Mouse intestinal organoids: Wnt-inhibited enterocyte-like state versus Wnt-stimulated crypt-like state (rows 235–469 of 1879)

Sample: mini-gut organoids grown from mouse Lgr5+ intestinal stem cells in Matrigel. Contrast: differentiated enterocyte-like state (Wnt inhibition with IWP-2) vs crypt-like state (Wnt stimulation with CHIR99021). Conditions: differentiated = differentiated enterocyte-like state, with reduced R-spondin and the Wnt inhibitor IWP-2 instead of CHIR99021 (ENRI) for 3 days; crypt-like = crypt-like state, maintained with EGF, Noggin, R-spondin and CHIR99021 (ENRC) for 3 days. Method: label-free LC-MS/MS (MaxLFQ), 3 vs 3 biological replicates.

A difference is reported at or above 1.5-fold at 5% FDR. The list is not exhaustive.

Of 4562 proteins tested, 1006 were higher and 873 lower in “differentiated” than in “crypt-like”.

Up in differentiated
Gpat3 (Glycerol-3-phosphate acyltransferase 3)  13×, 3/3 agree
Acot4 (Peroxisomal succinyl-coenzyme A thioesterase)  13×, 3/3 agree
Tkfc (Triokinase/FMN cyclase)  13×, 3/3 agree
Ces1e (Carboxylesterase 1E)  13×, 3/3 agree
Crat (Carnitine O-acetyltransferase)  12×, 3/3 agree
Gsta1 (Glutathione S-transferase A1)  12×, 3/3 agree
Gstm3 (Glutathione S-transferase Mu 3)  12×, 3/3 agree
Anpep (Aminopeptidase N)  12×, 3/3 agree
Lipe (Hormone-sensitive lipase)  12×, 3/3 agree
Abcg2 (Broad substrate specificity ATP-binding cassette transporter ABCG2)  12×, 3/3 agree
Clrn3 (Clarin-3)  12×, 3/3 agree
Dgat1 (Diacylglycerol O-acyltransferase 1)  11×, 3/3 agree
Maoa (Amine oxidase [flavin-containing] A)  11×, 3/3 agree
Cmbl (Carboxymethylenebutenolidase homolog)  11×, 3/3 agree
Ces2e (Pyrethroid hydrolase Ces2e)  11×, 3/3 agree
Mttp (Microsomal triglyceride transfer protein large subunit)  11×, 3/3 agree
Hacl1 (2-hydroxyacyl-CoA lyase 1)  10×, 3/3 agree
Rgn (Regucalcin)  10×, 3/3 agree
Sdcbp2 (Syntenin-2)  9.9×, 3/3 agree
Btnl1 (Butyrophilin-like protein 1)  9.8×, 3/3 agree
Naprt (Nicotinate phosphoribosyltransferase)  9.8×, 3/3 agree
Klk1 (Kallikrein-1)  9.7×, 3/3 agree
Otc (Ornithine transcarbamylase, mitochondrial)  9.7×, 3/3 agree
Aadac (Arylacetamide deacetylase)  9.7×, 3/3 agree
Sult1c2 (Sulfotransferase 1C2)  9.7×, 3/3 agree
Pipox (Peroxisomal sarcosine oxidase)  9.6×, 3/3 agree
Acad11 (Acyl-CoA dehydrogenase family member 11)  9.4×, 3/3 agree
Smpdl3a (Cyclic GMP-AMP phosphodiesterase SMPDL3A)  9.3×, 3/3 agree
Thnsl2 (Threonine synthase-like 2)  9.2×, 3/3 agree
R3hcc1/Cyp2w1 (R3H and coiled-coil domain-containing protein 1)  9.2×, 3/3 agree
Fmo4 (Dimethylaniline monooxygenase [N-oxide-forming] 4)  9×, 3/3 agree
Dop1b (Protein DOP1B)  8.9×, 3/3 agree
Pdk2 ([Pyruvate dehydrogenase (acetyl-transferring)] kinase isozyme 2, mitochondrial)  8.6×, 3/3 agree
Cds1 (Phosphatidate cytidylyltransferase 1)  8.6×, 3/3 agree
Ces2c (Acylcarnitine hydrolase)  8.6×, 3/3 agree
Ugt2a3 (UDP-glucuronosyltransferase 2A3)  8.4×, 3/3 agree
Pm20d1 (N-fatty-acyl-amino acid synthase/hydrolase PM20D1)  8.2×, 3/3 agree
Ccl25 (C-C motif chemokine 25)  8.2×, 3/3 agree
Cyp2s1 (Cytochrome P450 2S1)  8.2×, 3/3 agree
Mogat2 (2-acylglycerol O-acyltransferase 2)  8.1×, 3/3 agree
Cyp2c29 (Cytochrome P450 2C29)  8.1×, 3/3 agree
Gramd2b (GRAM domain-containing protein 2B)  8.1×, 3/3 agree
Hmgcs2 (Hydroxymethylglutaryl-CoA synthase, mitochondrial)  8×, 3/3 agree
Cbr3 (Carbonyl reductase [NADPH] 3)  7.9×, 3/3 agree
Retsat (All-trans-retinol 13,14-reductase)  7.7×, 3/3 agree
Bpnt1 (3'(2'),5'-bisphosphate nucleotidase 1)  7.6×, 3/3 agree
Gstm1 (Glutathione S-transferase Mu 1)  7.6×, 3/3 agree
Cdhr2 (Cadherin-related family member 2)  7.6×, 3/3 agree
Fahd1 (Oxaloacetate tautomerase FAHD1, mitochondrial)  7.5×, 3/3 agree
Ndrg1 (Protein NDRG1)  7.4×, 3/3 agree
Gpx1 (Glutathione peroxidase 1)  7.4×, 3/3 agree
A1cf (APOBEC1 complementation factor)  7.3×, 3/3 agree
Sephs2 (Selenide, water dikinase 2)  7.1×, 3/3 agree
Hkdc1 (Hexokinase HKDC1)  7×, 3/3 agree
Cyp2j6 (Cytochrome P450 2J6)  7×, 3/3 agree
Nmi (N-myc-interactor)  7×, 3/3 agree
Gpd1 (Glycerol-3-phosphate dehydrogenase [NAD(+)], cytoplasmic)  6.9×, 3/3 agree
Myo1a (Unconventional myosin-Ia)  6.8×, 3/3 agree
Sult2b1 (Sulfotransferase 2B1)  6.8×, 3/3 agree
Clca4a (Calcium-activated chloride channel regulator 4A)  6.7×, 3/3 agree
Sec14l2 (SEC14-like protein 2)  6.6×, 3/3 agree
Zzef1 (Zinc finger ZZ-type and EF-hand domain-containing protein 1)  6.5×, 3/3 agree
Rab17 (Ras-related protein Rab-17)  6.5×, 3/3 agree
Anxa13 (Annexin A13)  6.5×, 3/3 agree
Pklr (Pyruvate kinase PKLR)  6.5×, 3/3 agree
Mov10 (Putative helicase MOV-10)  6.4×, 3/3 agree
Muc13 (Mucin-13)  6.3×, 3/3 agree
Cdhr5 (Cadherin-related family member 5)  6.3×, 3/3 agree
Gpt (Alanine aminotransferase 1)  6.3×, 3/3 agree
Mospd1 (Motile sperm domain-containing protein 1)  6.2×, 3/3 agree
Hebp1 (Heme-binding protein 1)  6.1×, 3/3 agree
Hnf4g (Hepatocyte nuclear factor 4-gamma)  6×, 3/3 agree
Fbln1 (Fibulin-1)  6×, 3/3 agree
Entpd5 (Ectonucleoside triphosphate diphosphohydrolase 5)  6×, 3/3 agree
Tmem236 (Transmembrane protein 236)  6×, 3/3 agree
Upp1 (Uridine phosphorylase 1)  6×, 3/3 agree
Nqo2 (Ribosyldihydronicotinamide dehydrogenase [quinone])  5.9×, 3/3 agree
Casp1 (Caspase-1)  5.9×, 3/3 agree
Dnm1 (Dynamin-1)  5.9×, 3/3 agree
Pik3c3 (Phosphatidylinositol 3-kinase catalytic subunit type 3)  5.8×, 3/3 agree
Cryl1 (Lambda-crystallin homolog)  5.7×, 3/3 agree
Sord (Sorbitol dehydrogenase)  5.7×, 3/3 agree
Cat (Catalase)  5.7×, 3/3 agree
Lmtk2 (Serine/threonine-protein kinase LMTK2)  5.6×, 3/3 agree
Ddc (Aromatic-L-amino-acid decarboxylase)  5.6×, 3/3 agree
Prxl2b (Prostamide/prostaglandin F synthase)  5.6×, 3/3 agree
Tmt1b (Thiol S-methyltransferase TMT1B)  5.6×, 3/3 agree
Plbd1 (Phospholipase B-like 1)  5.6×, 3/3 agree
Chga (Chromogranin-A)  5.6×, 3/3 agree
Agmo (Alkylglycerol monooxygenase)  5.5×, 3/3 agree
Hectd3 (E3 ubiquitin-protein ligase HECTD3)  5.5×, 3/3 agree
Selenbp1/Selenbp2 (Methanethiol oxidase)  5.5×, 3/3 agree
Erlin1 (Erlin-1)  5.4×, 3/3 agree
Cbr1 (Carbonyl reductase [NADPH] 1)  5.3×, 3/3 agree
Galm (Galactose mutarotase)  5.3×, 3/3 agree
Pigr (Polymeric immunoglobulin receptor)  5.3×, 3/3 agree
Hexb (Beta-hexosaminidase subunit beta)  5.2×, 3/3 agree
Iap (Intestinal-type alkaline phosphatase)  5.2×, 3/3 agree
Acaa1a (3-ketoacyl-CoA thiolase A, peroxisomal)  5.1×, 3/3 agree
Hsd17b2 (Estradiol 17-beta-dehydrogenase 2)  5.1×, 3/3 agree
Gpx4 (Phospholipid hydroperoxide glutathione peroxidase GPX4)  5.1×, 3/3 agree
Tmem135 (Transmembrane protein 135)  5×, 3/3 agree
Sec23a (Protein transport protein Sec23A)  5×, 3/3 agree
Ehhadh (Peroxisomal bifunctional enzyme)  5×, 3/3 agree
Acot11 (Acyl-coenzyme A thioesterase 11)  5×, 3/3 agree
Cib1 (Calcium and integrin-binding protein 1)  5×, 3/3 agree
Ano6 (Anoctamin-6)  4.9×, 3/3 agree
Hagh (Hydroxyacylglutathione hydrolase, mitochondrial)  4.9×, 3/3 agree
Mtarc2 (Mitochondrial amidoxime reducing component 2)  4.9×, 3/3 agree
Krt20 (Keratin, type I cytoskeletal 20)  4.9×, 3/3 agree
Akr1b7 (Aldo-keto reductase family 1 member B7)  4.9×, 3/3 agree
Hadh (Hydroxyacyl-coenzyme A dehydrogenase, mitochondrial)  4.9×, 3/3 agree
Idh1 (Isocitrate dehydrogenase [NADP] cytoplasmic)  4.8×, 3/3 agree
Pigw (Glucosaminyl-phosphatidylinositol-acyltransferase PIGW)  4.8×, 3/3 agree
Cth (Cystathionine gamma-lyase)  4.8×, 3/3 agree
Cideb (Lipid transferase CIDEB)  4.7×, 3/3 agree
Inpp5b (Type II inositol 1,4,5-trisphosphate 5-phosphatase)  4.7×, 3/3 agree
Lrp1 (Prolow-density lipoprotein receptor-related protein 1)  4.7×, 3/3 agree

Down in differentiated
Ddx52 (Probable ATP-dependent RNA helicase DDX52)  4.3×, 3/3 agree
Cdk1 (Cyclin-dependent kinase 1)  4.2×, 3/3 agree
Lig1 (DNA ligase 1)  4.2×, 3/3 agree
Spout1 (28S rRNA (uridine-N(3))-methyltransferase)  4.2×, 3/3 agree
Utp18 (U3 small nucleolar RNA-associated protein 18 homolog)  4.2×, 3/3 agree
Phf6 (PHD finger protein 6)  4.2×, 3/3 agree
Ncaph (Condensin complex subunit 2)  4.2×, 3/3 agree
Wdr43 (WD repeat-containing protein 43)  4.2×, 3/3 agree
Grpel2 (GrpE protein homolog 2, mitochondrial)  4.2×, 3/3 agree
Imp4 (U3 small nucleolar ribonucleoprotein protein IMP4)  4.2×, 3/3 agree
Kri1 (Protein KRI1 homolog)  4.1×, 3/3 agree
Impdh2 (Inosine-5'-monophosphate dehydrogenase 2)  4.1×, 3/3 agree
Mphosph10 (U3 small nucleolar ribonucleoprotein protein MPP10)  4.1×, 3/3 agree
Ehmt1 (Histone-lysine N-methyltransferase EHMT1)  4.1×, 3/3 agree
Nop16 (Nucleolar protein 16)  4×, 3/3 agree
Pbk (Lymphokine-activated killer T-cell-originated protein kinase)  4×, 3/3 agree
Tyms (Thymidylate synthase)  4×, 3/3 agree
Ccdc86 (Coiled-coil domain-containing protein 86)  4×, 3/3 agree
Gnl3 (Guanine nucleotide-binding protein-like 3)  4×, 3/3 agree
Ddx27 (Probable ATP-dependent RNA helicase DDX27)  3.9×, 3/3 agree
Wdr75 (WD repeat-containing protein 75)  3.9×, 3/3 agree
Usp38 (Ubiquitin carboxyl-terminal hydrolase 38)  3.9×, 3/3 agree
Nop14 (Nucleolar protein 14)  3.9×, 3/3 agree
Hat1 (Histone acetyltransferase type B catalytic subunit)  3.9×, 3/3 agree
Spats2 (Spermatogenesis-associated serine-rich protein 2)  3.9×, 3/3 agree
Defa24 (Alpha-defensin 24)  3.9×, 3/3 agree
Rbm34 (RNA-binding protein 34)  3.9×, 3/3 agree
Kpna2 (Importin subunit alpha-1)  3.9×, 3/3 agree
Paics (Bifunctional phosphoribosylaminoimidazole carboxylase/phosphoribosylaminoimidazole succinocarboxamide synthetase)  3.8×, 3/3 agree
Wdr3 (WD repeat-containing protein 3)  3.8×, 3/3 agree
Ddx20 (Probable ATP-dependent RNA helicase DDX20)  3.8×, 3/3 agree
Cebpz (CCAAT/enhancer-binding protein zeta)  3.8×, 3/3 agree
Fads1 (Acyl-CoA (8-3)-desaturase)  3.8×, 3/3 agree
Ngdn (Neuroguidin)  3.8×, 3/3 agree
App (Amyloid-beta precursor protein)  3.8×, 3/3 agree
Wiz (Protein Wiz)  3.8×, 3/3 agree
Aldh4a1 (Delta-1-pyrroline-5-carboxylate dehydrogenase, mitochondrial)  3.7×, 3/3 agree
Adnp (Activity-dependent neuroprotector homeobox protein)  3.7×, 3/3 agree
Myo1b (Unconventional myosin-Ib)  3.7×, 3/3 agree
Prim1 (DNA primase small subunit)  3.7×, 3/3 agree
Pkp1 (Plakophilin-1)  3.7×, 3/3 agree
Pdlim7 (PDZ and LIM domain protein 7)  3.7×, 3/3 agree
Ctsl (Procathepsin L)  3.6×, 3/3 agree
Rcl1 (RNA 3'-terminal phosphate cyclase-like protein)  3.6×, 3/3 agree
Atxn10 (Ataxin-10)  3.6×, 3/3 agree
Serinc3 (Serine incorporator 3)  3.6×, 3/3 agree
Sun2 (SUN domain-containing protein 2)  3.6×, 3/3 agree
Nifk (MKI67 FHA domain-interacting nucleolar phosphoprotein)  3.6×, 3/3 agree
Dnmt1 (DNA (cytosine-5)-methyltransferase 1)  3.6×, 3/3 agree
Mthfd2 (Bifunctional methylenetetrahydrofolate dehydrogenase/cyclohydrolase, mitochondrial)  3.6×, 3/3 agree
Pcna (Proliferating cell nuclear antigen)  3.5×, 3/3 agree
Dnaaf5 (Dynein axonemal assembly factor 5)  3.5×, 3/3 agree
Clu (Clusterin)  3.5×, 3/3 agree
Kif4 (Chromosome-associated kinesin KIF4)  3.5×, 3/3 agree
Ddx50 (ATP-dependent RNA helicase DDX50)  3.5×, 3/3 agree
Ddx47 (Probable ATP-dependent RNA helicase DDX47)  3.4×, 3/3 agree
Flna (Filamin-A)  3.4×, 3/3 agree
Smarcad1 (SWI/SNF-related matrix-associated actin-dependent regulator of chromatin subfamily A containing DEAD/H box 1)  3.4×, 3/3 agree
Elf3 (ETS-related transcription factor Elf-3)  3.4×, 3/3 agree
Polr1b (DNA-directed RNA polymerase I subunit RPA2)  3.4×, 3/3 agree
Dynll1 (Dynein light chain 1, cytoplasmic)  3.4×, 3/3 agree
Csrp1 (Cysteine and glycine-rich protein 1)  3.4×, 3/3 agree
Vill (Villin-like protein)  3.4×, 3/3 agree
Lyar (Cell growth-regulating nucleolar protein)  3.4×, 3/3 agree
Anapc7 (Anaphase-promoting complex subunit 7)  3.3×, 3/3 agree
Pum3 (Pumilio homolog 3)  3.3×, 3/3 agree
Champ1 (Chromosome alignment-maintaining phosphoprotein 1)  3.3×, 3/3 agree
Marcks (Myristoylated alanine-rich C-kinase substrate)  3.3×, 3/3 agree
Pold3 (DNA polymerase delta subunit 3)  3.3×, 3/3 agree
Ddx21 (Nucleolar RNA helicase 2)  3.3×, 3/3 agree
Nop2 (28S rRNA (cytosine-C(5))-methyltransferase)  3.2×, 3/3 agree
Ddx54 (ATP-dependent RNA helicase DDX54)  3.2×, 3/3 agree
Ebna1bp2 (Probable rRNA-processing protein EBP2)  3.2×, 3/3 agree
Pls3 (Plastin-3)  3.2×, 3/3 agree
Mybbp1a (Myb-binding protein 1A)  3.2×, 3/3 agree
Rsl1d1 (Ribosomal L1 domain-containing protein 1)  3.2×, 3/3 agree
Pola1 (DNA polymerase alpha catalytic subunit)  3.1×, 3/3 agree
Emg1 (Ribosomal RNA small subunit methyltransferase NEP1)  3.1×, 3/3 agree
Rfc5 (Replication factor C subunit 5)  3.1×, 3/3 agree
Nolc1 (Nucleolar and coiled-body phosphoprotein 1)  3.1×, 3/3 agree
Pwp2 (Periodic tryptophan protein 2 homolog)  3.1×, 3/3 agree
Chtf18 (Chromosome transmission fidelity protein 18 homolog)  3.1×, 2/2 agree
Ddx18 (ATP-dependent RNA helicase DDX18)  3.1×, 3/3 agree
Cad (Multifunctional protein CAD)  3.1×, 3/3 agree
Fam107b (Protein FAM107B)  3.1×, 3/3 agree
Slc29a1 (Equilibrative nucleoside transporter 1)  3.1×, 3/3 agree
Imp3 (U3 small nucleolar ribonucleoprotein protein IMP3)  3.1×, 3/3 agree
Tmem43 (Transmembrane protein 43)  3×, 3/3 agree
Rpf1 (Ribosome production factor 1)  3×, 3/3 agree
Noc4l (Nucleolar complex protein 4 homolog)  3×, 3/3 agree
Sox9 (Transcription factor SOX-9)  3×, 3/3 agree
Utp20 (Small subunit processome component 20 homolog)  3×, 3/3 agree
Utp6 (U3 small nucleolar RNA-associated protein 6 homolog)  3×, 3/3 agree
Ddx24 (ATP-dependent RNA helicase DDX24)  3×, 3/3 agree
Polr1e (DNA-directed RNA polymerase I subunit RPA49)  3×, 3/3 agree
Rrp9 (U3 small nucleolar RNA-interacting protein 2)  3×, 3/3 agree
Nol11 (Nucleolar protein 11)  2.9×, 3/3 agree
Anxa6 (Annexin A6)  2.9×, 3/3 agree
Rfc2 (Replication factor C subunit 2)  2.9×, 3/3 agree
Rpl7l1 (Large ribosomal subunit protein uL30-like 1)  2.9×, 3/3 agree
Kif15 (Kinesin-like protein KIF15)  2.9×, 3/3 agree
Mta1 (Metastasis-associated protein MTA1)  2.9×, 3/3 agree
Cd2bp2 (CD2 antigen cytoplasmic tail-binding protein 2)  2.9×, 3/3 agree
Slc38a2 (Sodium-coupled neutral amino acid symporter 2)  2.9×, 3/3 agree
Ddx49 (Probable ATP-dependent RNA helicase DDX49)  2.9×, 3/3 agree
Knop1 (Lysine-rich nucleolar protein 1)  2.8×, 3/3 agree
Elp3 (Elongator complex protein 3)  2.8×, 3/3 agree
Utp4 (U3 small nucleolar RNA-associated protein 4 homolog)  2.8×, 3/3 agree
Utp15 (U3 small nucleolar RNA-associated protein 15 homolog)  2.8×, 3/3 agree
Stmn1 (Stathmin)  2.8×, 3/3 agree
Acsl4 (Long-chain-fatty-acid--CoA ligase 4)  2.8×, 3/3 agree
Trp53i11 (Tumor protein p53-inducible protein 11)  2.8×, 3/3 agree
Noc3l (Nucleolar complex protein 3 homolog)  2.8×, 3/3 agree
Gtf2e2 (General transcription factor IIE subunit 2)  2.8×, 3/3 agree
Sap30 (Histone deacetylase complex subunit SAP30)  2.8×, 3/3 agree
Mgme1 (Mitochondrial genome maintenance exonuclease 1)  2.8×, 3/3 agree
Senp3 (Sentrin-specific protease 3)  2.8×, 3/3 agree